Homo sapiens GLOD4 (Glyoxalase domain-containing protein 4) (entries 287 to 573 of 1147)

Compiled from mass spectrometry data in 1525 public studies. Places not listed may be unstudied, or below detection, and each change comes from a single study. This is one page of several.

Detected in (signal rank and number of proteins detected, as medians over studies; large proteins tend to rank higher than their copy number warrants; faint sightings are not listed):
* K029A cells | rank 820 of 6600 (1 study)
* HEK293 cells | rank 740 of 5400 (53 studies, middle half 560 to 840)
* pleura | rank 750 of 5500 (1 study)
* HUVEC | rank 800 of 6300 (6 studies, 410 to 1400)
* aortic valve | rank 630 of 3800 (1 study)
* SW48 cells | rank 590 of 3400 (1 study)
* WM239A cells | rank 860 of 7200 (1 study)
* LOUCY cells | rank 610 of 3600 (1 study)
* colon mucosa | rank 620 of 3700 (4 studies, 560 to 780)
* SK-N-BE(2) cells | rank 830 of 6600 (2 studies, 640 to 1000)
* HGEK-16 gingival keratinocytes (Homo sapiens with Aggregatibacter aphrophilus with Aggregatibacter actinomycetemcomitans) | rank 590 of 3300 (1 study)
* PNT1A cells | rank 750 of 5300 (1 study)
* AGS cells | rank 750 of 5300 (3 studies, 710 to 860)
* HGEK-16 gingival keratinocytes (Homo sapiens with Aggregatibacter actinomycetemcomitans) | rank 590 of 3300 (1 study)
* WaGa cells (Homo sapiens with Merkel cell polyomavirus) | rank 670 of 4200 (1 study)
* H1792 cells | rank 560 of 2900 (1 study)
* striatum | rank 300 of 840 (1 study)
* IGROV1 cells | rank 740 of 5200 (1 study)
* bone marrow plasma cells | rank 730 of 4900 (2 studies, 450 to 1000)
* cerebral organoids | rank 760 of 5400 (9 studies, middle half 370 to 810)
* U251 cells | rank 770 of 5400 (3 studies, 760 to 1100)
* sweat | rank 320 of 920 (2 studies, 310 to 320)
* cerebellar cortex | rank 350 of 1100 (2 studies, 310 to 400)
* LNCaP AI cells | rank 860 of 6700 (1 study)
* HEL cells | rank 780 of 5500 (1 study)
* IMR-32 cells | rank 590 of 3200 (1 study)
* hematopoietic stem cells | rank 620 of 3500 (1 study)
* medulla oblongata | rank 570 of 2900 (1 study)
* JeKo-1 cells | rank 780 of 5500 (1 study)
* colon | rank 690 of 4300 (9 studies, middle half 660 to 860)
* intestinal epithelial cell monolayers | rank 780 of 5500 (1 study)
* ovary | rank 500 of 2300 (1 study)
* midbrain organoids | rank 700 of 4400 (2 studies, 390 to 1000)
* lentoid bodies | rank 990 of 8700 (1 study)
* 22Rv1 cells | rank 760 of 5100 (9 studies, middle half 690 to 1400)
* Ishikawa cells | rank 780 of 5400 (2 studies, 570 to 990)
* glomeruli | rank 660 of 3800 (2 studies, 550 to 770)
* UPMM2 cells | rank 580 of 3000 (1 study)
* T-REx-293 cells | rank 900 of 7100 (2 studies)
* MDA-MB-231-LM2 cells | rank 800 of 5600 (1 study)
* olfactory mucosa | rank 620 of 3300 (1 study)
* KBM-7 cells | rank 930 of 7500 (1 study)
* B-ALL cells | rank 460 of 1800 (1 study)
* pancreatic stellate cells | rank 550 of 2600 (2 studies, 360 to 740)
* A549 cells (Homo sapiens with Severe acute respiratory syndrome coronavirus 2) | rank 640 of 3600 (3 studies, 400 to 810)
* pluripotent stem cell-derived neurons | rank 690 of 4100 (1 study)
* bone marrow leukemic blasts | rank 500 of 2200 (1 study)
* HCC1937 cells | rank 690 of 4100 (1 study)
* SW1990 cells | rank 900 of 7000 (1 study)
* cerebral cortex | rank 730 of 4600 (6 studies, 410 to 1600)
* gingival crevicular fluid (Homo sapiens with microbial community) | rank 540 of 2500 (1 study)
* LNCaP cells | rank 760 of 5000 (8 studies, middle half 540 to 800)
* HCT116 cells | rank 770 of 5100 (34 studies, middle half 600 to 880)
* GAMG cells | rank 910 of 7000 (2 studies, 780 to 1000)
* LS174T cells | rank 750 of 4700 (2 studies, 700 to 800)
* left ventricle | rank 770 of 5000 (5 studies, 710 to 1300)
* MIA PaCa-2 cells | rank 780 of 5100 (13 studies, middle half 700 to 890)
* pluripotent stem cells | rank 820 of 5600 (1 study)
* BT-20 cells | rank 850 of 6000 (2 studies, 710 to 990)
* A549-ACE2 cells (Homo sapiens with Severe acute respiratory syndrome coronavirus 2) | rank 820 of 5700 (3 studies, 670 to 840)
* spleen | rank 620 of 3200 (1 study)
* HSB-2 cells | rank 630 of 3300 (1 study)
* neutrophils | rank 610 of 3100 (4 studies, 270 to 810)
* induced pluripotent stem cells | rank 920 of 7000 (20 studies, middle half 760 to 1400)
* Expi293F cells | rank 640 of 3400 (1 study)
* cerebellar white matter | rank 330 of 890 (1 study)
* THP-1 cells (Homo sapiens with Semliki Forest virus) | rank 780 of 4900 (1 study)
* semen | rank 300 of 720 (1 study)
* OE19 cells | rank 630 of 3200 (1 study)
* left atrium | rank 800 of 5300 (1 study)
* substantia nigra | rank 770 of 4800 (3 studies, 670 to 950)
* stem cell-derived cardiomyocyte aggregates | rank 700 of 4000 (1 study)
* pancreatic tumor | rank 790 of 5100 (4 studies, 600 to 920)
* ovarian carcinoma | rank 740 of 4400 (1 study)
* liver | rank 760 of 4700 (21 studies, middle half 640 to 920)
* HPB-ALL cells | rank 640 of 3200 (1 study)
* iPSC-derived cardiomyocytes | rank 860 of 6000 (7 studies, 620 to 1700)
* triple-negative breast cancer cells | rank 530 of 2300 (1 study)
* ileum | rank 670 of 3500 (1 study)
* trophoblast stem cells | rank 810 of 5200 (2 studies, 720 to 890)
* Huh1 cells | rank 860 of 5900 (2 studies, 640 to 1100)
* 1BR3-hTERT cells | rank 970 of 7400 (1 study)
* intestine | rank 520 of 2200 (1 study)
* vertebra | rank 850 of 5700 (1 study)
* KG-1a cells | rank 870 of 6000 (1 study)
* blood neutrophils | rank 700 of 3900 (8 studies, middle half 480 to 780)
* entorhinal cortex | rank 780 of 4800 (1 study)
* cerebellum | rank 690 of 3700 (5 studies, 420 to 790)
* LS1034 cells | rank 1000 of 7900 (1 study)
* KG-1 cells | rank 880 of 6000 (1 study)
* bone marrow reticulocytes | rank 470 of 1700 (1 study)
* CD8+ T cells | rank 550 of 2400 (4 studies, 370 to 1100)
* MKN cells | rank 540 of 2200 (1 study)
* Calu-3 cells (Homo sapiens with Severe acute respiratory syndrome coronavirus 2) | rank 980 of 7400 (4 studies, 900 to 1100)
* lung adenocarcinoma | rank 790 of 4800 (2 studies, 650 to 940)
* thoracic aorta | rank 940 of 6800 (1 study)
* frontal lobe | rank 620 of 3000 (1 study)
* nasal mucosa | rank 560 of 2400 (2 studies, 520 to 600)
* SK-MEL-147 cells | rank 1000 of 8000 (1 study)
* epithelial cells | rank 610 of 2900 (1 study)
* A549-ACE2 cells | rank 870 of 5700 (3 studies, 680 to 930)
* SKM-1 cells | rank 890 of 6000 (1 study)
* MEG-01 cells | rank 980 of 7300 (2 studies, 550 to 1400)
* intrahepatic cholangiocarcinoma cell lines | rank 590 of 2700 (1 study)
* SCC13 cells | rank 760 of 4400 (1 study)
* CD34+ bone marrow cells | rank 740 of 4100 (1 study)
* subplate | rank 330 of 830 (1 study)
* RPMI-8226 cells | rank 920 of 6200 (2 studies, 860 to 970)
* subcutaneous adipose tissue | rank 650 of 3100 (4 studies, 430 to 1400)
* A-498 cells | rank 850 of 5300 (2 studies, 750 to 950)
* hepatic progenitor cells | rank 680 of 3400 (1 study)
* DLD-1 cells | rank 760 of 4200 (8 studies, middle half 630 to 810)
* PEER cells | rank 680 of 3400 (1 study)
* CA1 region of hippocampus | rank 860 of 5300 (1 study)
* A549-ACE2 cells (Homo sapiens with Severe acute respiratory syndrome-related coronavirus) | rank 880 of 5700 (1 study)
* dorsal subventricular zone | rank 330 of 770 (1 study)
* TEX cells | rank 970 of 6800 (1 study)
* melanoma | rank 1000 of 7300 (3 studies, 810 to 1100)
* K562 cells | rank 910 of 5900 (23 studies, middle half 660 to 1100)
* brain | rank 810 of 4700 (5 studies, 310 to 1400)
* MD55A3 cells | rank 1000 of 7700 (1 study)
* hepatocytes | rank 710 of 3500 (7 studies, 550 to 1300)
* SEM cells | rank 1100 of 8100 (1 study)
* PSN1 cells | rank 1100 of 8900 (1 study)
* T cells | rank 730 of 3700 (7 studies, 280 to 930)
* thrombus | rank 500 of 1800 (2 studies, 320 to 680)
* NT2 cells | rank 940 of 6100 (2 studies, 650 to 1200)
* gastric cancer cell lines | rank 1000 of 7500 (1 study)
* HGEK-16 gingival keratinocytes | rank 670 of 3100 (1 study)
* liver spheroids | rank 940 of 5900 (1 study)
* PLB-985 cells | rank 940 of 5900 (1 study)
* breast | rank 580 of 2300 (6 studies, 320 to 800)
* colorectal tumor | rank 780 of 4000 (5 studies, 580 to 850)
* Huh7 xenograft tumor (Homo sapiens with Mus musculus) | rank 810 of 4400 (1 study)
* organotypic epidermis | rank 1000 of 6700 (1 study)
* head and neck squamous cell carcinoma tumor | rank 1200 of 9200 (1 study)
* PeTa cells | rank 740 of 3700 (1 study)
* white matter | rank 620 of 2600 (5 studies, 390 to 690)
* glioblastoma tumor | rank 690 of 3100 (1 study)
* monocytes | rank 670 of 2900 (4 studies, 480 to 1200)
* mural thrombus | rank 520 of 1700 (1 study)
* DU145 cells | rank 980 of 6200 (2 studies, 960 to 1000)
* BJ-5ta cells | rank 1000 of 6400 (1 study)
* coronary artery endothelial cells | rank 780 of 3900 (4 studies, 420 to 860)
* epidermal keratinocytes | rank 630 of 2600 (2 studies, 360 to 910)
* brainstem organoids | rank 690 of 3000 (1 study)
* brain microvascular endothelial cells | rank 870 of 4900 (5 studies, 720 to 1300)
* epidermis of skin equivalent | rank 760 of 3700 (1 study)
* MDA-MB-231 cells | rank 810 of 4200 (39 studies, middle half 660 to 1000)
* jejunal enteroids | rank 1000 of 6700 (1 study)
* UPMD2 cells | rank 710 of 3200 (1 study)
* AC16 cells (Homo sapiens with Severe acute respiratory syndrome coronavirus 2) | rank 830 of 4400 (1 study)
* JSQ-3 cells | rank 720 of 3300 (1 study)
* SK-HEP-1 cells | rank 760 of 3600 (1 study)
* patient-derived glioblastoma cells | rank 800 of 4100 (1 study)
* paraganglioma | rank 740 of 3500 (1 study)
* rectal cancer | rank 800 of 4000 (1 study)
* CCRF-CEM cells | rank 760 of 3600 (1 study)
* LUHMES cells | rank 870 of 4700 (2 studies, 640 to 1100)
* bone marrow | rank 780 of 3800 (2 studies, 600 to 960)
* ARPE-19 cells | rank 1000 of 6600 (2 studies, 880 to 1200)
* colon submucosa/wall | rank 700 of 3000 (1 study)
* endothelial cells | rank 840 of 4300 (1 study)
* U937 cells | rank 970 of 5800 (5 studies, 610 to 1200)
* urinary bladder | rank 700 of 3100 (2 studies, 630 to 780)
* iPSC-derived cardiomyocyte differentiation culture | rank 840 of 4400 (1 study)
* peripheral blood leukemia cells | rank 960 of 5600 (3 studies, 710 to 1200)
* dermal fibroblasts | rank 960 of 5700 (9 studies, middle half 810 to 1200)
* transplanted colon organoids | rank 880 of 4700 (1 study)
* diffuse intrinsic pontine glioma cells | rank 650 of 2600 (1 study)
* Flp-In T-REx 293 cells | rank 1200 of 8300 (1 study)
* ChiPS4 cells | rank 800 of 3900 (1 study)
* pancreatic β-like cell spheroids | rank 620 of 2400 (1 study)
* PC-3 cells | rank 980 of 5800 (10 studies, middle half 730 to 1000)
* THP-1 cells | rank 860 of 4400 (18 studies, middle half 640 to 1100)
* THP-1 macrophages (Homo sapiens with Vaccinia virus) | rank 1100 of 7200 (1 study)
* MCF-7 cells | rank 840 of 4200 (35 studies, middle half 670 to 1100)
* proximal colon | rank 510 of 1600 (1 study)
* C3A cells | rank 760 of 3400 (1 study)
* pancreatic cancer cells | rank 1000 of 6300 (3 studies, 620 to 1500)
* iPSC-derived podocytes | rank 760 of 3400 (1 study)
* umbilical vein endothelial cells | rank 830 of 4100 (6 studies, 770 to 890)
* UMRC-2 cells | rank 640 of 2400 (1 study)
* bone marrow stromal cells | rank 690 of 2800 (2 studies, 610 to 770)
* telencephalic organoids | rank 1000 of 5900 (1 study)
* 143B cells | rank 880 of 4500 (1 study)
* occipital artery | rank 850 of 4200 (1 study)
* cardiac organoids | rank 950 of 5200 (2 studies, 860 to 1000)
* HMEC-1 cells | rank 760 of 3300 (1 study)
* NBL-S cells | rank 820 of 3900 (1 study)
* NCI-H2030 cells | rank 1000 of 5600 (2 studies, 980 to 1000)
* RKO cells | rank 960 of 5200 (9 studies, middle half 920 to 1100)
* OV81.2 cells | rank 1100 of 7200 (1 study)
* HEK293A cells | rank 880 of 4400 (1 study)
* limbal epithelial stem cells | rank 860 of 4100 (1 study)
* SW480 and SW620 cells | rank 810 of 3700 (1 study)
* fibroblasts | rank 1100 of 6800 (5 studies, 590 to 2600)
* ovarian clear cell carcinoma cells | rank 1100 of 6100 (1 study)
* differentiated SH-SY5Y cells | rank 490 of 1300 (1 study)
* HFF-1 cells | rank 930 of 4700 (4 studies, 500 to 1700)
* oral squamous cell carcinoma | rank 920 of 4600 (1 study)
* A431 cells | rank 1100 of 6200 (4 studies, 810 to 1500)
* high-grade glioma | rank 800 of 3500 (2 studies, 780 to 820)
* LPS141 cells | rank 1100 of 6600 (1 study)
* ascending colon | rank 650 of 2300 (1 study)
* femoral artery | rank 830 of 3600 (1 study)
* CaOV3 cells | rank 980 of 5000 (1 study)
* pheochromocytoma cells | rank 830 of 3600 (1 study)
* temporal artery | rank 900 of 4200 (1 study)
* skull | rank 990 of 5100 (1 study)
* small intestine epithelium | rank 410 of 890 (1 study)
* 2-cell embryo | rank 1100 of 6100 (1 study)
* distal colon | rank 550 of 1600 (1 study)
* cortical neurons | rank 650 of 2200 (1 study)
* prefrontal cortex | rank 570 of 1600 (3 studies, 220 to 860)
* MOLT-16 cells | rank 820 of 3400 (1 study)
* monocyte-derived macrophages | rank 920 of 4300 (9 studies, middle half 680 to 1300)
* pancreatic tumor epithelium | rank 790 of 3200 (1 study)
* RD cells (Homo sapiens with Enterovirus A71) | rank 720 of 2600 (1 study)
* CD8+ T cell clones | rank 750 of 2800 (1 study)
* Ramos cells | rank 950 of 4500 (5 studies, 700 to 1500)
* HCT-15 cells | rank 1100 of 5900 (2 studies, 1000 to 1100)
* gingival crevicular fluid | rank 420 of 880 (1 study)
* cultured cancer cells | rank 1300 of 8300 (1 study)
* SKOV3-IP1 cells | rank 1100 of 6300 (1 study)
* hepatocyte-like cells | rank 820 of 3300 (1 study)
* ALL-SIL cells | rank 820 of 3300 (1 study)
* Panc 10.05 cells | rank 1100 of 5500 (1 study)
* SK-N-BE(2) cells (Homo sapiens with Human alphaherpesvirus 3) | rank 1100 of 5600 (1 study)
* KGN cells | rank 920 of 4100 (3 studies, 770 to 1000)
* drain fluid | rank 550 of 1500 (1 study)
* astrocytes | rank 910 of 4000 (3 studies, 560 to 1800)
* saliva | rank 420 of 860 (6 studies, 260 to 810)
* pancreatic tumor stroma | rank 640 of 1900 (1 study)
* bladder cancer cell lines | rank 1000 of 4900 (1 study)
* lymph node | rank 650 of 2000 (1 study)
* T47D cells | rank 950 of 4300 (8 studies, middle half 640 to 1200)
* SK-OV-3 cells | rank 910 of 3900 (5 studies, 420 to 1500)
* osteosarcoma cells | rank 1200 of 7100 (1 study)
* Huh7 cells | rank 1200 of 7300 (10 studies, middle half 780 to 1400)
* RD cells | rank 1300 of 7700 (2 studies, 700 to 1900)
* JJN-3 cells | rank 1300 of 8400 (1 study)
* HPNE cells | rank 1000 of 4900 (1 study)
* interventricular septum | rank 1100 of 5400 (1 study)
* cultured breast cell line | rank 1200 of 6900 (1 study)
* lung tumor | rank 1000 of 4700 (5 studies, 500 to 1600)
* osteoblasts | rank 1200 of 7100 (1 study)
* HLE-B3 cells | rank 1000 of 4600 (1 study)
* myoblasts (Homo sapiens with Zika virus) | rank 850 of 3300 (1 study)
* H4 cells | rank 1100 of 5100 (1 study)
* fibroblastic foci | rank 770 of 2700 (1 study)
* mesenchymal stem cells | rank 1200 of 6300 (3 studies, 860 to 1700)
* A673 cells | rank 1100 of 5900 (2 studies, 1100 to 1200)
* AMO-1 cells | rank 940 of 3900 (2 studies, 870 to 1000)
* right atrial appendage | rank 940 of 3900 (1 study)
* placenta | rank 600 of 1600 (3 studies, 360 to 620)
* SK-MEL-2 cells | rank 1200 of 6600 (1 study)
* NLF cells | rank 900 of 3600 (1 study)
* MDA-MB-468 cells | rank 1100 of 5600 (5 studies, 1100 to 1400)
* iPS cells | rank 940 of 3800 (4 studies, 410 to 1100)
* QBI-293 cells | rank 1300 of 7000 (1 study)
* MCF10A cells | rank 1000 of 4500 (10 studies, middle half 930 to 1100)
* bronchial epithelial cells (Homo sapiens with Severe acute respiratory syndrome-related coronavirus) | rank 1100 of 5400 (1 study)
* lens | rank 450 of 880 (2 studies, 420 to 480)
* PC-3 and PC-3M cells | rank 780 of 2600 (1 study)
* THP-1 cells (Homo sapiens with Mycobacterium marinum) | rank 840 of 3100 (1 study)
* NB4 cells | rank 1100 of 4900 (2 studies, 780 to 1400)
* ACHN cells | rank 890 of 3400 (1 study)
* Calu-3 cells | rank 1300 of 7400 (2 studies, 1100 to 1600)
* skeletal muscle | rank 730 of 2300 (14 studies, middle half 650 to 900)
* UM-UC-3 cells | rank 980 of 4100 (2 studies, 580 to 1400)
* A549 cells (Homo sapiens with Human adenovirus C serotype 5) | rank 1100 of 5600 (1 study)
* ES-2 cells | rank 1100 of 4800 (1 study)
* MelJuSo cells | rank 1100 of 5000 (2 studies)
* amnion | rank 710 of 2100 (1 study)
* cartilage | rank 380 of 620 (1 study)
* MM.1S cells | rank 1100 of 5400 (7 studies, 760 to 1500)
* RPTEC/TERT1 cells | rank 890 of 3300 (2 studies, 850 to 940)
* carotid atherosclerotic plaque | rank 850 of 3000 (2 studies, 470 to 1200)
* HPAC cells | rank 760 of 2400 (3 studies, 570 to 1000)
* germinal vesicle oocytes | rank 1200 of 6000 (1 study)
* breast tumor | rank 950 of 3700 (8 studies, middle half 710 to 1300)
* keratinocytes | rank 1000 of 4100 (6 studies, 380 to 1900)
* iPSC-derived astrocytes | rank 1300 of 6800 (4 studies, 750 to 1700)
* SK-BR-3 cells | rank 1200 of 5700 (2 studies, 1100 to 1200)
* podocytes | rank 810 of 2700 (2 studies, 590 to 1000)
* iPSC-derived neural stem cells (Homo sapiens with Zika virus) | rank 610 of 1500 (1 study)